== LOC541700 (6-phosphogluconate dehydrogenase_ decarboxylating) in Zea mays ==

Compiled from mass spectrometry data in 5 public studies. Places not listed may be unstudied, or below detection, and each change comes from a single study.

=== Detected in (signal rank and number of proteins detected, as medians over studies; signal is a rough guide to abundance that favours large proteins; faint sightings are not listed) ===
• root (Zea mays with Herbaspirillum seropedicae): #74 of 1000 (1 study)
• root: #94 of 1000 (3 studies, 77 to 220)
• leaf: #390 of 1400 (2 studies, 230 to 550)
• callus: #500 of 1400 (1 study)

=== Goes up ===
• callus induced in culture from immature zygotic embryos of maize Tuxpeño VS-535 vs immature zygotic embryos of maize Tuxpeño VS-535; callus induced from immature embryo (one month) vs immature embryo: 6.3× (n=3)
• callus induced in culture from mature zygotic embryos of maize Tuxpeño VS-535 vs mature zygotic embryos of maize Tuxpeño VS-535; callus induced from mature embryo (one month) vs mature embryo: quantified only in Callus from mature (n=3)

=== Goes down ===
• leaves of popcorn maize seedlings of the osmotic-tolerant inbred line 1824-2; PEG osmotic stress vs control in tolerant line: 2.2× (n=3)
• leaves of popcorn maize seedlings of the osmotic-sensitive inbred line 1877-3; PEG osmotic stress vs control in sensitive line: 1.7× (n=3)